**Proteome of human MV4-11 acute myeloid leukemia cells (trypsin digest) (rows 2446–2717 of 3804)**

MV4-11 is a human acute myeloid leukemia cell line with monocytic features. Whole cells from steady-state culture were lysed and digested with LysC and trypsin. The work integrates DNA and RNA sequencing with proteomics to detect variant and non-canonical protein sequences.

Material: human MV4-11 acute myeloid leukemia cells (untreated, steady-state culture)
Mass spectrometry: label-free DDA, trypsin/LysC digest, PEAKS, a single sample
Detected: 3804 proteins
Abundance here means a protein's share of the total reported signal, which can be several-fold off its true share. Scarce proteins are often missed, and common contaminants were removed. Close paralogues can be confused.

GTF3C3 (General transcription factor 3C polypeptide 3): 16 ppm; GLUL (Glutamine synthetase): 16 ppm; RDX (Radixin): 16 ppm; BAG5 (BAG family molecular chaperone regulator 5): 16 ppm; ANKRD27 (Ankyrin repeat domain-containing protein 27): 16 ppm; ZW10 (Centromere/kinetochore protein zw10 homolog): 16 ppm; CHMP7 (Charged multivesicular body protein 7): 16 ppm; CERT1 (Ceramide transfer protein): 16 ppm; RB1CC1 (RB1-inducible coiled-coil protein 1): 16 ppm; CASP2 (Caspase-2): 16 ppm.
DTX3L (E3 ubiquitin-protein ligase DTX3L): 16 ppm; ZNF516 (Zinc finger protein 516): 16 ppm; KIF11 (Kinesin-like protein KIF11): 16 ppm; ARHGEF7 (Rho guanine nucleotide exchange factor 7): 16 ppm; COIL (Coilin): 16 ppm; SKIC2 (Superkiller complex protein 2): 16 ppm; CRELD2 (Protein disulfide isomerase CRELD2): 16 ppm; CENPC (Centromere protein C): 16 ppm; SDCBP (Syntenin-1): 16 ppm; UTP25 (U3 small nucleolar RNA-associated protein 25 homolog): 16 ppm.
SQSTM1 (Sequestosome-1): 16 ppm; NENF (Neudesin): 16 ppm; MTX1 (Metaxin-1): 16 ppm; FAM234A (Protein FAM234A): 16 ppm; GNPDA1 (Glucosamine-6-phosphate deaminase 1): 16 ppm; LANCL2 (LanC-like protein 2): 16 ppm; GAMT (Guanidinoacetate N-methyltransferase): 16 ppm; DHPS (Deoxyhypusine synthase): 16 ppm; PHF5A (PHD finger-like domain-containing protein 5A): 16 ppm; KMT2B (Histone-lysine N-methyltransferase 2B): 16 ppm.
ARFGAP3 (ADP-ribosylation factor GTPase-activating protein 3): 16 ppm; SCAF8 (SR-related and CTD-associated factor 8): 16 ppm; DDRGK1 (DDRGK domain-containing protein 1): 16 ppm; CFD (Complement factor D): 16 ppm; YTHDF3 (YTH domain-containing family protein 3): 16 ppm; CEPT1 (Choline/ethanolaminephosphotransferase 1): 16 ppm; NUFIP2 (FMR1-interacting protein NUFIP2): 16 ppm; RABGAP1 (Rab GTPase-activating protein 1): 16 ppm; CCDC25 (Coiled-coil domain-containing protein 25): 15 ppm; SEPTIN8 (Septin-8): 15 ppm.
HDAC6 (Protein deacetylase HDAC6): 15 ppm; MAGT1 (Dolichyl-diphosphooligosaccharide--protein glycosyltransferase subunit MAGT1): 15 ppm; XRN1 (5'-3' exoribonuclease 1): 15 ppm; DMAP1 (DNA methyltransferase 1-associated protein 1): 15 ppm; TLE5 (TLE family member 5): 15 ppm; THUMPD1 (THUMP domain-containing protein 1): 15 ppm; ZNF579 (Zinc finger protein 579): 15 ppm; SNX6 (Sorting nexin-6): 15 ppm; NELFE (Negative elongation factor E): 15 ppm; PIKFYVE (1-phosphatidylinositol 3-phosphate 5-kinase): 15 ppm.
NSA2 (Ribosome biogenesis protein NSA2 homolog): 15 ppm; ERAL1 (GTPase Era, mitochondrial): 15 ppm; THEM6 (Protein THEM6): 15 ppm; ABI1 (Abl interactor 1): 15 ppm; PLK1 (Serine/threonine-protein kinase PLK1): 15 ppm; DOCK11 (Dedicator of cytokinesis protein 11): 15 ppm; RAP1A (Ras-related protein Rap-1A): 15 ppm; KDM3B (Lysine-specific demethylase 3B): 15 ppm; CCDC88A (Girdin): 15 ppm; SIRT2 (NAD-dependent protein deacetylase sirtuin-2): 15 ppm.
POFUT1 (GDP-fucose protein O-fucosyltransferase 1): 15 ppm; SEMA4D (Semaphorin-4D): 15 ppm; ABCD1 (ATP-binding cassette sub-family D member 1): 15 ppm; PSMD10 (26S proteasome non-ATPase regulatory subunit 10): 15 ppm; PHF3 (PHD finger protein 3): 15 ppm; SPOUT1 (28S rRNA (uridine-N(3))-methyltransferase): 15 ppm; BST1 (ADP-ribosyl cyclase/cyclic ADP-ribose hydrolase 2): 15 ppm; TTC9C (Tetratricopeptide repeat protein 9C): 15 ppm; STAG1 (Cohesin subunit SA-1): 15 ppm; ALG1 (Chitobiosyldiphosphodolichol beta-mannosyltransferase): 15 ppm.
UPF3B (Regulator of nonsense transcripts 3B): 15 ppm; RETSAT (All-trans-retinol 13,14-reductase): 15 ppm; COPS7B (COP9 signalosome complex subunit 7b): 15 ppm; COQ6 (Ubiquinone biosynthesis monooxygenase COQ6, mitochondrial): 15 ppm; PPP1CC (Serine/threonine-protein phosphatase PP1-gamma catalytic subunit): 15 ppm; SLC38A10 (Solute carrier family 38 member 10): 15 ppm; PPIL3 (Peptidyl-prolyl cis-trans isomerase-like 3): 15 ppm; ZC3HAV1L (Zinc finger CCCH-type antiviral protein 1-like): 15 ppm; MED8 (Mediator of RNA polymerase II transcription subunit 8): 15 ppm; RPUSD2 (Pseudouridylate synthase RPUSD2): 15 ppm.
RAB8B (Ras-related protein Rab-8B): 15 ppm; PEX13 (Peroxisomal membrane protein PEX13): 15 ppm; KPNA6 (Importin subunit alpha-7): 15 ppm; KEAP1 (Kelch-like ECH-associated protein 1): 15 ppm; ARHGEF1 (Rho guanine nucleotide exchange factor 1): 15 ppm; ALDH3A2 (Aldehyde dehydrogenase family 3 member A2): 15 ppm; ALOX12 (Polyunsaturated fatty acid lipoxygenase ALOX12): 15 ppm; EMC2 (ER membrane protein complex subunit 2): 15 ppm; RDH13 (Retinol dehydrogenase 13): 15 ppm; RASAL3 (RAS protein activator like-3): 15 ppm.
WDR55 (WD repeat-containing protein 55): 14 ppm; TMED3 (Transmembrane emp24 domain-containing protein 3): 14 ppm; LRSAM1 (E3 ubiquitin-protein ligase LRSAM1): 14 ppm; NELFA (Negative elongation factor A): 14 ppm; LENG1 (Leukocyte receptor cluster member 1): 14 ppm; CBLL1 (E3 ubiquitin-protein ligase Hakai): 14 ppm; DHX38 (Pre-mRNA-splicing factor ATP-dependent RNA helicase PRP16): 14 ppm; DNAJC17 (DnaJ homolog subfamily C member 17): 14 ppm; TDP1 (Tyrosyl-DNA phosphodiesterase 1): 14 ppm; SPR (Sepiapterin reductase): 14 ppm.
SPTA1 (Spectrin alpha chain, erythrocytic 1): 14 ppm; ACOT9 (Acyl-coenzyme A thioesterase 9, mitochondrial): 14 ppm; RALA (Ras-related protein Ral-A): 14 ppm; GRK6 (G protein-coupled receptor kinase 6): 14 ppm; SLC12A9 (Solute carrier family 12 member 9): 14 ppm; GSK3B (Glycogen synthase kinase-3 beta): 14 ppm; QTRT1 (Queuine tRNA-ribosyltransferase catalytic subunit 1): 14 ppm; POLR1B (DNA-directed RNA polymerase I subunit RPA2): 14 ppm; RFC1 (Replication factor C subunit 1): 14 ppm; CCR1 (C-C chemokine receptor type 1): 14 ppm.
PACC1 (Proton-activated chloride channel): 14 ppm; PRMT3 (Protein arginine N-methyltransferase 3): 14 ppm; HOXA10 (Homeobox protein Hox-A10): 14 ppm; DDX56 (Probable ATP-dependent RNA helicase DDX56): 14 ppm; MGA (MAX gene-associated protein): 14 ppm; CCNK (Cyclin-K): 14 ppm; THOC5 (THO complex subunit 5): 14 ppm; UBP1 (Upstream-binding protein 1): 14 ppm; CUL4A (Cullin-4A): 14 ppm; GLB1 (Beta-galactosidase): 14 ppm.
NLE1 (Notchless protein homolog 1): 14 ppm; CCZ1 (Vacuolar fusion protein CCZ1 homolog): 14 ppm; PFKP (ATP-dependent 6-phosphofructokinase, platelet type): 14 ppm; SF3B5 (Splicing factor 3B subunit 5): 14 ppm; LSM14B (Protein LSM14 homolog B): 14 ppm; FN3KRP (Ketosamine-3-kinase): 14 ppm; CADM1 (Cell adhesion molecule 1): 14 ppm; CDS2 (Phosphatidate cytidylyltransferase 2): 14 ppm; GEMIN8 (Gem-associated protein 8): 14 ppm; COA3 (Cytochrome c oxidase assembly factor 3 homolog, mitochondrial): 14 ppm.
PIK3R1 (Phosphatidylinositol 3-kinase regulatory subunit alpha): 14 ppm; FLT3 (Receptor-type tyrosine-protein kinase FLT3): 14 ppm; RFX5 (DNA-binding protein RFX5): 14 ppm; UCK2 (Uridine-cytidine kinase 2): 14 ppm; PPP4R1 (Serine/threonine-protein phosphatase 4 regulatory subunit 1): 14 ppm; CCDC43 (Coiled-coil domain-containing protein 43): 14 ppm; ARFGEF1 (Brefeldin A-inhibited guanine nucleotide-exchange protein 1): 14 ppm; CAMK2D (Calcium/calmodulin-dependent protein kinase type II subunit delta): 14 ppm; DAD1 (Dolichyl-diphosphooligosaccharide--protein glycosyltransferase subunit DAD1): 14 ppm; NDUFB4 (NADH dehydrogenase [ubiquinone] 1 beta subcomplex subunit 4): 14 ppm.
CDK5RAP3 (CDK5 regulatory subunit-associated protein 3): 14 ppm; MYBPH (Myosin-binding protein H): 13 ppm; UTP4 (U3 small nucleolar RNA-associated protein 4 homolog): 13 ppm; MAPK14 (Mitogen-activated protein kinase 14): 13 ppm; PUDP (Pseudouridine-5'-phosphatase): 13 ppm; TIMM10 (Mitochondrial import inner membrane translocase subunit Tim10): 13 ppm; TBC1D2B (TBC1 domain family member 2B): 13 ppm; CENPA (Histone H3-like centromeric protein A): 13 ppm; PTEN (Phosphatidylinositol 3,4,5-trisphosphate 3-phosphatase and dual-specificity protein phosphatase PTEN): 13 ppm; SKIC3 (Superkiller complex protein 3): 13 ppm.
PTTG1IP (Pituitary tumor-transforming gene 1 protein-interacting protein): 13 ppm; BCKDHA (2-oxoisovalerate dehydrogenase subunit alpha, mitochondrial): 13 ppm; VMP1 (Vacuole membrane protein 1): 13 ppm; LMF2 (Lipase maturation factor 2): 13 ppm; PRKAG1 (5'-AMP-activated protein kinase subunit gamma-1): 13 ppm; NLRX1 (NLR family member X1): 13 ppm; SPCS1 (Signal peptidase complex subunit 1): 13 ppm; PUM1 (Pumilio homolog 1): 13 ppm; COQ7 (NADPH-dependent 3-demethoxyubiquinone 3-hydroxylase, mitochondrial): 13 ppm; COA7 (Cytochrome c oxidase assembly factor 7): 13 ppm.
IGBP1 (Immunoglobulin-binding protein 1): 13 ppm; INTS1 (Integrator complex subunit 1): 13 ppm; RHEB (GTP-binding protein Rheb): 13 ppm; CCNB1 (G2/mitotic-specific cyclin-B1): 13 ppm; C1orf174 (UPF0688 protein C1orf174): 13 ppm; CEBPA (CCAAT/enhancer-binding protein alpha): 13 ppm; FOXP1 (Forkhead box protein P1): 13 ppm; CDK4 (Cyclin-dependent kinase 4): 13 ppm; SLC38A5 (Sodium-coupled neutral amino acid transporter 5): 13 ppm; SLC26A6 (Solute carrier family 26 member 6): 13 ppm.
ATAD1 (Outer mitochondrial transmembrane helix translocase): 13 ppm; CCPG1 (Cell cycle progression protein 1): 13 ppm; EML3 (Echinoderm microtubule-associated protein-like 3): 13 ppm; HNRNPR (Heterogeneous nuclear ribonucleoprotein R): 13 ppm; PCDH8 (Protocadherin-8): 13 ppm; CBX6 (Chromobox protein homolog 6): 13 ppm; FUNDC2 (FUN14 domain-containing protein 2): 13 ppm; ACAP2 (Arf-GAP with coiled-coil, ANK repeat and PH domain-containing protein 2): 13 ppm; DDX28 (Probable ATP-dependent RNA helicase DDX28): 13 ppm; MED1 (Mediator of RNA polymerase II transcription subunit 1): 13 ppm.
DYM (Dymeclin): 13 ppm; CEP128 (Centrosomal protein of 128 kDa): 13 ppm; PSMG2 (Proteasome assembly chaperone 2): 13 ppm; ABCD3 (ATP-binding cassette sub-family D member 3): 13 ppm; TIMM9 (Mitochondrial import inner membrane translocase subunit Tim9): 13 ppm; LST1 (Leukocyte-specific transcript 1 protein): 13 ppm; PLPP6 (Polyisoprenoid diphosphate/phosphate phosphohydrolase PLPP6): 13 ppm; TRIAP1 (TP53-regulated inhibitor of apoptosis 1): 13 ppm; IBA57 (Iron-sulfur cluster assembly factor IBA57, mitochondrial): 13 ppm; APOBEC3G (DNA dC->dU-editing enzyme APOBEC-3G): 13 ppm.
VTA1 (Vacuolar protein sorting-associated protein VTA1 homolog): 13 ppm; UNC5C (Netrin receptor UNC5C): 13 ppm; FLI1 (Friend leukemia integration 1 transcription factor): 13 ppm; NOL10 (Nucleolar protein 10): 13 ppm; EGLN1 (Egl nine homolog 1): 13 ppm; NHEJ1 (Non-homologous end-joining factor 1): 13 ppm; CTU2 (Cytoplasmic tRNA 2-thiolation protein 2): 13 ppm; RABL3 (Rab-like protein 3): 13 ppm; GPATCH11 (G patch domain-containing protein 11): 13 ppm; PTPN23 (Tyrosine-protein phosphatase non-receptor type 23): 13 ppm.
EXOSC7 (Exosome complex component RRP42): 13 ppm; THOC3 (THO complex subunit 3): 13 ppm; PUM3 (Pumilio homolog 3): 13 ppm; RAB1A (Ras-related protein Rab-1A): 13 ppm; HBS1L (HBS1-like protein): 13 ppm; DUS1L (tRNA-dihydrouridine(16/17) synthase [NAD(P)(+)]-like): 13 ppm; COX18 (Cytochrome c oxidase assembly protein COX18, mitochondrial): 13 ppm; MTOR (Serine/threonine-protein kinase mTOR): 13 ppm; KCMF1 (E3 ubiquitin-protein ligase KCMF1): 13 ppm; POLR2G (DNA-directed RNA polymerase II subunit RPB7): 13 ppm.
ATP1A3 (Sodium/potassium-transporting ATPase subunit alpha-3): 12 ppm; MPG (DNA-3-methyladenine glycosylase): 12 ppm; ERC1 (ELKS/Rab6-interacting/CAST family member 1): 12 ppm; P3H1 (Prolyl 3-hydroxylase 1): 12 ppm; PPP1R27 (Protein phosphatase 1 regulatory subunit 27): 12 ppm; RBM12B (RNA-binding protein 12B): 12 ppm; PDE12 (2',5'-phosphodiesterase 12): 12 ppm; ELP3 (Elongator complex protein 3): 12 ppm; MRPL34 (Large ribosomal subunit protein bL34m): 12 ppm; NEK7 (Serine/threonine-protein kinase Nek7): 12 ppm.
USF2 (Upstream stimulatory factor 2): 12 ppm; ESYT2 (Extended synaptotagmin-2): 12 ppm; UGDH (UDP-glucose 6-dehydrogenase): 12 ppm; DHFR (Dihydrofolate reductase): 12 ppm; WBP2 (WW domain-binding protein 2): 12 ppm; GFPT1 (Glutamine--fructose-6-phosphate aminotransferase [isomerizing] 1): 12 ppm; GCAT (2-amino-3-ketobutyrate coenzyme A ligase, mitochondrial): 12 ppm; GSDMD (Gasdermin-D): 12 ppm; NUP58 (Nucleoporin p58/p45): 12 ppm; WDR11 (WD repeat-containing protein 11): 12 ppm.
MAGED1 (Melanoma-associated antigen D1): 12 ppm; CDC40 (Pre-mRNA-processing factor 17): 12 ppm; PAG1 (Phosphoprotein associated with glycosphingolipid-enriched microdomains 1): 12 ppm; SMIM12 (Small integral membrane protein 12): 12 ppm; GGT1 (Glutathione hydrolase 1 proenzyme): 12 ppm; COPS4 (COP9 signalosome complex subunit 4): 12 ppm; PDXK (Pyridoxal kinase): 12 ppm; ENY2 (Transcription and mRNA export factor ENY2): 12 ppm; FAF1 (FAS-associated factor 1): 12 ppm; SLC5A6 (Sodium-dependent multivitamin transporter): 12 ppm.
PHKB (Phosphorylase b kinase regulatory subunit beta): 12 ppm; RIF1 (Telomere-associated protein RIF1): 12 ppm; EMC6 (ER membrane protein complex subunit 6): 12 ppm; IKBKG (NF-kappa-B essential modulator): 12 ppm; MTX2 (Metaxin-2): 12 ppm; ZNF706 (Zinc finger protein 706): 12 ppm; NSUN5 (28S rRNA (cytosine-C(5))-methyltransferase): 12 ppm; COL1A1 (Collagen alpha-1(I) chain): 12 ppm; NOTCH2 (Neurogenic locus notch homolog protein 2): 12 ppm; DDX3Y (ATP-dependent RNA helicase DDX3Y): 12 ppm.
IL10RB (Interleukin-10 receptor subunit beta): 12 ppm; ARIH2 (E3 ubiquitin-protein ligase ARIH2): 12 ppm; HPDL (4-hydroxyphenylpyruvate dioxygenase-like protein): 12 ppm; ARF6 (ADP-ribosylation factor 6): 12 ppm; NDUFS7 (NADH dehydrogenase [ubiquinone] iron-sulfur protein 7, mitochondrial): 12 ppm; NIPSNAP1 (Protein NipSnap homolog 1): 12 ppm; ZNF414 (Zinc finger protein 414): 12 ppm; ZHX1 (Zinc fingers and homeoboxes protein 1): 12 ppm; FCHO1 (F-BAR domain only protein 1): 12 ppm; TXNIP (Thioredoxin-interacting protein): 12 ppm.
SPINT1 (Kunitz-type protease inhibitor 1): 12 ppm; TM9SF1 (Transmembrane 9 superfamily member 1): 12 ppm; APOBEC3C (DNA dC->dU-editing enzyme APOBEC-3C): 12 ppm; ARL2 (ADP-ribosylation factor-like protein 2): 12 ppm; PARVG (Gamma-parvin): 12 ppm; RNASE6 (Ribonuclease K6): 12 ppm; ADGRE2 (Adhesion G protein-coupled receptor E2): 12 ppm; TBC1D13 (TBC1 domain family member 13): 12 ppm; MRPL23 (Large ribosomal subunit protein uL23m): 12 ppm; RAB8A (Ras-related protein Rab-8A): 12 ppm.
GNAQ (Guanine nucleotide-binding protein G(q) subunit alpha): 12 ppm; CDC123 (Translation initiation factor eIF2 assembly protein): 12 ppm.